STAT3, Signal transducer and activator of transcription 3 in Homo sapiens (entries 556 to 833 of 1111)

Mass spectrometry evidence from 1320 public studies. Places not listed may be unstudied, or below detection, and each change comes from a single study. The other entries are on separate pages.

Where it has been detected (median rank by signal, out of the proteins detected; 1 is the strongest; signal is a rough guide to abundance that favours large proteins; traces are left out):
293T cells [#2100 of 7600 (1 study)]
UPMD2 cells [#1400 of 3200 (1 study)]
HMEC-1 cells [#1400 of 3300 (1 study)]
AC16 cells (Homo sapiens with Severe acute respiratory syndrome coronavirus 2) [#1600 of 4400 (1 study)]
bone marrow mesenchymal stromal cells [#1700 of 4800 (2 studies, 1100 to 2300)]
BEAS-2B cells [#1800 of 5100 (2 studies, 1700 to 1900)]
Caco-2 cells (Homo sapiens with Severe acute respiratory syndrome coronavirus 2) [#1700 of 5100 (4 studies, 1400 to 2100)]
CFPAC-1 cells [#1100 of 2200 (2 studies, 1100 to 1200)]
HFF-1 cells (Homo sapiens with Monkeypox virus) [#1400 of 3000 (1 study)]
prostate [#1200 of 2500 (3 studies, 140 to 1500)]
bile duct [#1700 of 4600 (1 study)]
H1944 cells [#1300 of 2700 (1 study)]
AGS cells [#1800 of 5300 (3 studies, 1700 to 1900)]
gingival crevicular fluid (Homo sapiens with microbial community) [#1200 of 2500 (1 study)]
Huh7 cells (Homo sapiens with Severe acute respiratory syndrome coronavirus 2) [#1900 of 5900 (2 studies, 1500 to 2300)]
embryoid bodies [#2100 of 7200 (1 study)]
nasal secretions [#930 of 1400 (1 study)]
pancreatic islets [#1700 of 4700 (3 studies, 1600 to 1800)]
bone marrow leukemic blasts [#1200 of 2200 (1 study)]
Ramos cells [#1700 of 4500 (5 studies, 1200 to 1900)]
Capan-2 cells [#1200 of 2400 (3 studies, 1100 to 1300)]
lymph node [#1100 of 2000 (1 study)]
medulla oblongata [#1400 of 2900 (1 study)]
soleus muscle [#1700 of 4700 (2 studies, 1700 to 1800)]
subcutaneous adipose tissue [#1400 of 3100 (4 studies, 880 to 1900)]
hematopoietic stem cells [#1500 of 3500 (1 study)]
SF188 cells [#1300 of 2800 (1 study)]
LX-2 cells [#2200 of 7300 (2 studies, 2100 to 2300)]
U-87 MG cells [#1800 of 5200 (4 studies, 330 to 3900)]
Huh7 xenograft tumor (Homo sapiens with Mus musculus) [#1700 of 4400 (1 study)]
786-O cells [#1200 of 2200 (1 study)]
SW1463 cells [#2400 of 8600 (1 study)]
Hs 578T cells [#1900 of 5600 (2 studies, 710 to 3100)]
VCaP cells [#2200 of 7100 (1 study)]
QBI-293 cells [#2100 of 7000 (1 study)]
Huh7 cells [#2200 of 7300 (10 studies, middle half 1500 to 2500)]
LN-229 cells [#1400 of 2900 (1 study)]
iPSC-derived cardiac cells [#2100 of 6800 (1 study)]
frontal lobe [#1400 of 2900 (1 study)]
RPMI-8226 cells [#2000 of 6200 (2 studies, 1700 to 2400)]
U937 cells [#2000 of 5800 (5 studies, 1000 to 2100)]
SW480 cells [#2200 of 6900 (7 studies, 1500 to 3500)]
RPE1 cells [#1600 of 3800 (4 studies, 1300 to 3000)]
WM-266-4 cells [#1300 of 2500 (1 study)]
IMR-90 cells [#2300 of 7500 (1 study)]
Expi293F cells [#1500 of 3400 (1 study)]
intestinal organoid monolayers (Homo sapiens with microbial community) [#2100 of 6300 (1 study)]
thyroid [#1200 of 2200 (1 study)]
differentiated neurons [#1500 of 3200 (1 study)]
gingival fibroblasts (Homo sapiens with Human alphaherpesvirus 1) [#1900 of 5200 (1 study)]
trophoblast stem cells [#1900 of 5200 (2 studies, 780 to 3000)]
HK-2 cells (Homo sapiens with Severe acute respiratory syndrome coronavirus 2) [#1700 of 4300 (1 study)]
EBC-1 cells [#2200 of 7100 (1 study)]
left ventricle myocardium [#1400 of 2700 (2 studies, 1100 to 1700)]
HGEK-16 gingival keratinocytes (Homo sapiens with Aggregatibacter aphrophilus with Aggregatibacter actinomycetemcomitans) [#1500 of 3300 (1 study)]
meningioma [#1200 of 2100 (1 study)]
myoblasts (Homo sapiens with Zika virus) [#1500 of 3300 (1 study)]
MV4-11 cells [#2100 of 6300 (6 studies, 1600 to 2900)]
diffuse intrinsic pontine glioma cells [#1500 of 3300 (1 study)]
HPDE cells [#1400 of 2500 (1 study)]
substantia nigra [#1900 of 5000 (2 studies, 1100 to 2700)]
PSN1 cells [#2500 of 8900 (1 study)]
induced hepatocytes [#2100 of 5900 (1 study)]
VM-Cub-1 cells [#1300 of 2400 (1 study)]
bile [#1200 of 2000 (2 studies, 1100 to 1300)]
anus [#1400 of 2600 (1 study)]
lung alveoli [#1100 of 1700 (1 study)]
choroid plexus organoids [#2200 of 6300 (1 study)]
transplanted colon organoids [#1900 of 4700 (1 study)]
HEK293 Flp-In cells [#2500 of 8400 (1 study)]
induced neurons [#2300 of 7000 (4 studies, 1300 to 4900)]
surgical drain fluid [#1100 of 1700 (1 study)]
SK-MEL-147 cells [#2500 of 8000 (1 study)]
HCA2 fibroblasts [#1200 of 2000 (1 study)]
HGEK-16 gingival keratinocytes [#1500 of 3100 (1 study)]
small airway [#1400 of 2600 (1 study)]
PANC-1 and stellate cell co-culture [#1300 of 2200 (1 study)]
HEK293 cells [#2200 of 6100 (41 studies, middle half 1400 to 2600)]
SK-HEP-1 cells [#1700 of 3600 (1 study)]
OKF6/TERT1 cells [#1800 of 4100 (1 study)]
pluripotent stem cells [#2100 of 5600 (1 study)]
KCNR cells [#2600 of 8700 (1 study)]
KGN cells [#1800 of 4100 (3 studies, 850 to 2000)]
HCT-15 cells [#2100 of 5400 (1 study)]
right atrial appendage [#1800 of 3900 (1 study)]
mammary epithelial and breast cancer cell lines [#1900 of 4300 (1 study)]
MCF-7 cells [#1900 of 4600 (30 studies, middle half 1500 to 2400)]
hTERT-BJ-5ta fibroblasts [#1400 of 2300 (1 study)]
OE33 cells [#1900 of 4600 (2 studies, 1800 to 2100)]
cerebral organoids [#2200 of 6100 (7 studies, 1300 to 4300)]
intermediate monocytes [#1800 of 4100 (1 study)]
H441 cells [#2500 of 7600 (3 studies, 1300 to 2700)]
LS174T cells [#2000 of 4700 (2 studies, 1400 to 2600)]
OVCAR-8 cells [#2200 of 6000 (3 studies, 990 to 2300)]
QH cells [#1700 of 3500 (1 study)]
MD55A3 cells [#2500 of 7700 (1 study)]
spleen [#1700 of 3200 (1 study)]
type 2 skeletal muscle fibers [#1300 of 1900 (1 study)]
triple-negative breast cancer cells [#1400 of 2300 (1 study)]
iPSC-derived neurons [#2500 of 7400 (4 studies, 2000 to 3700)]
A1847 cells [#1900 of 4400 (1 study)]
SiHa cells (Homo sapiens with Human papillomavirus type 16) [#1800 of 3900 (1 study)]
NCI-H660 cells [#2900 of 9500 (1 study)]
adipose-derived stem cells [#1700 of 3100 (1 study)]
Flp-In T-REx 293 cells [#2700 of 8300 (1 study)]
JeKo-1 cells [#2200 of 5500 (1 study)]
Huh7 cells (Homo sapiens with SARS coronavirus) [#2400 of 6500 (1 study)]
OVCAR-3 cells [#2800 of 8700 (2 studies, 1900 to 3700)]
type 1 skeletal muscle fibers [#1300 of 1900 (1 study)]
bone marrow plasma cells [#2100 of 4900 (2 studies, 1500 to 2700)]
colon goblet cells [#2500 of 6800 (1 study)]
MM.1S cells [#2400 of 6400 (4 studies, 2000 to 3300)]
KM12L4a cells [#2300 of 5600 (1 study)]
trophectoderm-like cells [#2800 of 8600 (1 study)]
RMG-1 cells [#1500 of 2500 (1 study)]
placental villi [#1700 of 3200 (1 study)]
92-1 cells [#1700 of 2900 (1 study)]
stratum corneum [#1800 of 3500 (1 study)]
white matter [#2200 of 5200 (2 studies, 2000 to 2500)]
jejunal enteroids [#2500 of 6700 (1 study)]
astrocytes (Homo sapiens with Severe acute respiratory syndrome coronavirus 2) [#2300 of 5600 (1 study)]
iPSC-derived midbrain progenitor cells [#2500 of 6700 (1 study)]
C3A cells [#1800 of 3400 (1 study)]
brainstem organoids [#1700 of 3000 (1 study)]
H1792 cells [#1700 of 2900 (1 study)]
UPMM3 cells [#1800 of 3200 (1 study)]
B cells [#2200 of 4900 (2 studies, 1800 to 2500)]
colon cancer cells [#2400 of 6100 (1 study)]
alveolar type 2 epithelial cells [#1600 of 2600 (1 study)]
frontal cortex [#1900 of 3700 (3 studies, 1700 to 4600)]
placenta [#1600 of 2500 (1 study)]
HGEK-16 gingival keratinocytes (Homo sapiens with Aggregatibacter aphrophilus) [#1800 of 3300 (1 study)]
BE(2)-C cells [#2300 of 5400 (2 studies, 1700 to 2900)]
cerebral cortex [#2300 of 5500 (4 studies, 1900 to 3600)]
myocardium [#1700 of 2800 (1 study)]
HT-1080 cells [#2100 of 4600 (4 studies, 1500 to 2300)]
KMS-34 cells [#2200 of 4700 (1 study)]
RS4;11 cells [#2400 of 5800 (1 study)]
HEK293T cells [#2400 of 5700 (34 studies, middle half 2000 to 2800)]
HPAF-II cells [#2200 of 4900 (1 study)]
H1975 cells [#1800 of 3000 (1 study)]
colorectal cancer organoids [#2600 of 6300 (2 studies, 2500 to 2600)]
ReN-derived astrocytes [#1600 of 2300 (1 study)]
SH-SY5Y cells [#2900 of 8000 (10 studies, middle half 2700 to 3100)]
AsPC-1 cells [#2400 of 5300 (2 studies, 1900 to 2900)]
cortical neurons [#1500 of 2200 (1 study)]
muscle-tendon tissue [#1800 of 3000 (1 study)]
pancreatic β-like cell spheroids [#1600 of 2400 (1 study)]
astrocytes (Homo sapiens with Human immunodeficiency virus 1 with Severe acute respiratory syndrome coronavirus 2) [#2400 of 5600 (1 study)]
proximal tubular epithelial cells [#2600 of 6400 (1 study)]
CA1 region of hippocampus [#2400 of 5300 (1 study)]
ascending colon [#1500 of 2300 (1 study)]
chronic lymphocytic leukemia cells [#2000 of 3800 (3 studies, 860 to 2100)]
KM12 cells [#2400 of 5500 (2 studies, 1800 to 3100)]
H1299 cells [#2800 of 7300 (3 studies, 2300 to 3200)]
cerebellum [#2000 of 3700 (4 studies, 1300 to 2500)]
A431/CCKBR cells [#2000 of 3500 (1 study)]
SW620 cells [#2700 of 6700 (4 studies, 1700 to 4100)]
iPSC-derived neuronal cells [#2900 of 7600 (1 study)]
premotor cortex [#2000 of 3700 (1 study)]
ES-2 cells [#2400 of 4800 (1 study)]
interventricular septum [#2500 of 5400 (1 study)]
OMM2.5 cells [#2000 of 3400 (1 study)]
hippocampal graft (Homo sapiens with Mus musculus) [#3000 of 7600 (1 study)]
myotubes [#1700 of 2500 (3 studies, 900 to 2400)]
teratoma [#2000 of 3400 (1 study)]
intestine [#1700 of 2600 (1 study)]
placental villi (Homo sapiens with Zika virus) [#1900 of 3200 (1 study)]
blastocyst [#2600 of 5800 (1 study)]
neural stem cell spheroids [#1800 of 2600 (1 study)]
A375R cells [#2600 of 5600 (1 study)]
neural stem cells [#3200 of 8400 (2 studies, 2900 to 3500)]
OCI-AML3 cells [#2600 of 5200 (2 studies, 2100 to 3000)]
UPMM2 cells [#2000 of 3000 (1 study)]
astrocytes [#2300 of 4000 (3 studies, 1100 to 2300)]
kidney organoids [#2200 of 3800 (2 studies, 2100 to 2300)]
kidney tubules [#2500 of 5000 (1 study)]
VL-17A cells [#2800 of 6100 (1 study)]
22Rv1 cells [#2800 of 6000 (5 studies, 670 to 3400)]
entorhinal cortex [#2500 of 4800 (1 study)]
HGEK-16 gingival keratinocytes (Homo sapiens with Aggregatibacter actinomycetemcomitans) [#2100 of 3300 (1 study)]
iPSC-derived cortical neurons [#2700 of 5500 (2 studies, 2300 to 3000)]
iPSC-derived midbrain dopaminergic neurons [#3000 of 6800 (2 studies, 1700 to 4400)]
N/TERT-1 keratinocytes [#3100 of 6900 (1 study)]
OV81.2 cells [#3200 of 7200 (1 study)]
HK-2 cells [#2500 of 4600 (2 studies, 2200 to 2900)]
CuFi-5 cells [#2300 of 3700 (1 study)]
HFF cells infected with parasites (Toxoplasma gondii with Homo sapiens) [#2400 of 4000 (1 study)]
colorectal adenoma [#2700 of 5200 (2 studies, 2600 to 2800)]
hippocampus [#2600 of 4800 (3 studies, 2200 to 2800)]
HEK293T cells (Homo sapiens with Severe acute respiratory syndrome coronavirus 2) [#2800 of 5200 (1 study)]
SK-N-SH cells (Homo sapiens with Severe acute respiratory syndrome coronavirus 2) [#2600 of 4600 (1 study)]
occipital cortex [#2400 of 3800 (1 study)]
aortic smooth muscle cells [#2800 of 5300 (1 study)]
rectal cancer [#2400 of 4000 (1 study)]
pheochromocytoma cells [#2300 of 3600 (1 study)]
perirhinal cortex [#2700 of 4900 (1 study)]
iPSC-derived dopaminergic neurons [#3700 of 8800 (1 study)]
143B cells [#2700 of 4500 (1 study)]
tumor-associated macrophages [#2700 of 4700 (2 studies, 840 to 4600)]
neural progenitor cells [#3300 of 6500 (4 studies, 1400 to 4100)]
Burkitt lymphoma tumor [#2900 of 4900 (1 study)]
PC-3 cells [#2900 of 4800 (2 studies, 1300 to 4500)]
451Lu cells [#2600 of 4000 (1 study)]
HEK293A cells [#2800 of 4400 (1 study)]
stem cell-derived islets [#3000 of 4700 (1 study)]
KM12C cells [#3600 of 6800 (1 study)]
temporal cortex [#3300 of 5300 (1 study)]
dentate gyrus [#3200 of 4900 (1 study)]
A2780 cells [#3900 of 7300 (3 studies, 1700 to 4700)]
telencephalic organoids [#3600 of 5900 (1 study)]
hESC-derived organoids [#4000 of 7200 (1 study)]
SK-MEL-2 cells [#3900 of 6600 (1 study)]
KM12SM cells [#4000 of 6700 (1 study)]
AMO-1 cells [#3700 of 5300 (1 study)]
OV231 cells [#4900 of 7200 (1 study)]

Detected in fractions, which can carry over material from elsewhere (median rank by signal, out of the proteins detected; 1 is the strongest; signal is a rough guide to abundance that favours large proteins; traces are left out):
C-33 A cells, cytoplasm [#30 of 2300 (1 study)]
MDS-L cells, nucleus [#280 of 2400 (1 study)]
fibroblasts, cytosol [#500 of 6100 (1 study)]
cerebral cortex, microvessels [#520 of 6100 (1 study)]
fibroblasts, cytosol (Homo sapiens with Murine respirovirus) [#520 of 5900 (1 study)]
SHEP21N cells, membranes [#430 of 3200 (1 study)]
PANC-1 cells, extracellular vesicles [#380 of 2500 (1 study)]
breast adipose tissue, extracellular vesicles [#360 of 2300 (1 study)]
SiHa cells, cytoplasm [#390 of 2200 (1 study)]
blood plasma, depleted of abundant proteins [#340 of 1400 (3 studies, 170 to 1100)]
primary NK cells, extracellular vesicles [#380 of 1700 (1 study)]
seminal plasma, extracellular vesicles [#440 of 2200 (1 study)]
Huh7 cells, cytoplasm [#710 of 5700 (1 study)]
MDA-MB-231 cells, sheddome supernatant [#430 of 2100 (1 study)]
pancreatic cancer cell lines, culture medium [#620 of 4100 (1 study)]
kidney tubulointerstitium, extracellular matrix-enriched fraction [#380 of 1500 (1 study)]
liver, low-speed pellet [#630 of 3600 (1 study)]
spinal cord, synaptoneurosomes [#820 of 5500 (1 study)]
MDA-MB-468 cells, culture medium [#540 of 2400 (1 study)]
SU-DHL-5 cells, chromatin [#640 of 3400 (1 study)]
aorta, whole extract [#500 of 2000 (1 study)]
metastatic melanoma tissue, extracellular vesicles [#890 of 6000 (1 study)]
lung cancer cell lines, culture medium [#740 of 4100 (1 study)]
C91/PL cells, virions (Homo sapiens with Human T-lymphotropic virus 1) [#540 of 2100 (1 study)]
angular gyrus, sarkosyl-insoluble fraction [#1000 of 7500 (1 study)]
iPSC-derived astrocytes, extracellular vesicles [#660 of 2700 (1 study)]
cancer-associated fibroblasts, culture medium [#830 of 4100 (1 study)]
ARH-77 cells, cell surface [#690 of 2500 (1 study)]
K562 cells, NP-40-soluble fraction [#1000 of 5400 (1 study)]
MDA-MB-231 cells, culture medium [#750 of 2700 (1 study)]
P493-6 cells, membranes [#770 of 2700 (1 study)]
retinal pigment epithelium, mitochondria-enriched fraction [#970 of 4100 (1 study)]
glioblastoma cells, mitochondria-associated membranes [#1300 of 7500 (1 study)]
colorectal cancer cell lines, culture medium [#1000 of 4100 (1 study)]
engineered vascular tissue, soluble extract [#1500 of 8100 (1 study)]
HUVEC, culture medium [#900 of 3100 (1 study)]
engineered vascular tissue, ECM-enriched extract (guanidine) [#1500 of 7800 (1 study)]
iPSC-derived astrocytes, extracellular vesicles (Homo sapiens with JC polyomavirus) [#1100 of 3600 (1 study)]
16HBE14o- cells, microvesicles [#1100 of 3800 (1 study)]
fibroblasts, organelles [#1500 of 6700 (1 study)]
fibroblasts, organelles (Homo sapiens with Murine respirovirus) [#1500 of 6700 (1 study)]
MDA-MB-231 cells, nucleus [#1300 of 4600 (1 study)]
foreskin fibroblasts, cytoplasm [#1600 of 5900 (1 study)]
LAPC-4 cells, extracellular vesicles [#1700 of 5600 (1 study)]

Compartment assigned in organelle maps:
cytosol [U2OS cells, NCI-H1568 cells, HEK293 cells, SGBS adipocytes, SGBS preadipocytes, THP-1 cells, iPSC-CMs, CFBE41o- cells, A549 cells]

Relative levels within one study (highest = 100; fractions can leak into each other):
SK-BR-3 cells 100, HCC1187 cells 77, HCC1937 cells 71, HCC1954 cells 68, down to MCF7 cells 37
HCC38 cells 100, T47D cells 86, HCC1143 cells 71, MDA-MB-157 cells 57, down to HCC1419 cells 41
hepatocytes 100, Kupffer cells 66, hepatic stellate cells 42, liver sinusoidal endothelial cells 41
foreskin fibroblasts 100, induced pluripotent stem cells 81, embryoid bodies 51
foreskin fibroblasts 100, embryonic stem cells 76, embryoid bodies 56
SET-2 cells 100, HEL92.1.7 cells 76, KG-1a cells 70, KG-1 cells 54, down to RS4;11 cells 11
SK-MEL-3 cells 100, SK-MEL-1 cells 53, RPMI-7951 cells 53, G-361 cells 48, down to A375 cells 32
BE-13 cells 100, PEER cells 85, RPMI-8402 cells 64, P12-ICHIKAWA cells 59, down to TANOUE cells 12
KYSE-270 cells 100, COR-L24 cells 92, TT cells 60, SU.86.86 cells 47
U2OS cells 100, RPE1 cells 81, HEK293T cells 74, HCT116 cells 52
HepG2 cells 100, SNU-387 cells 93, SNU-182 cells 81, PLC/PRF/5 cells 78, down to Huh7 cells 45
NCI-H2030 cells 100, A431 cells 47, BLM cells 34, NCI-H1975 cells 31, down to SK-MEL-147 cells 12
pancreatic cancer cell lines culture medium 100, lung cancer cell lines culture medium 77, cancer-associated fibroblasts culture medium 64, colorectal cancer cell lines culture medium 50
PANC-1 cells 100, Panc 10.05 cells 60, SW1990 cells 58, HPAC cells 56, down to AsPC-1 cells 11
GAMG cells 100, HepG2 cells 67, A549 cells 59, Jurkat cells 37, down to RKO cells 15
HepG2 cells 100, SNU-387 cells 92, SNU-182 cells 81, PLC/PRF/5 cells 78, down to Huh7 cells 45
NCI-H23 cells culture medium 100, NCI-H1975 cells culture medium 55, NCI-H1437 cells culture medium 25